## Schizosaccharomyces pombe Uncharacterized protein C18G6.12c (SPAC18G6.12c)

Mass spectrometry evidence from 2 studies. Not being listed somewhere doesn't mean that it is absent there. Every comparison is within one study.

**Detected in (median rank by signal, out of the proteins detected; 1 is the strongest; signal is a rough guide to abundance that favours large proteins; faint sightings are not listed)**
- cultured cells — no. 2300 of 3600 (1 study)

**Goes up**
- phosphate-free medium for 8 h vs before starvation [Schizosaccharomyces pombe whole-cell lysates]: 1.8x
- phosphate-free medium for 12 h vs before starvation [Schizosaccharomyces pombe whole-cell lysates]: 2x
- phosphate-free medium for 24 h vs before starvation [Schizosaccharomyces pombe whole-cell lysates]: 2.3x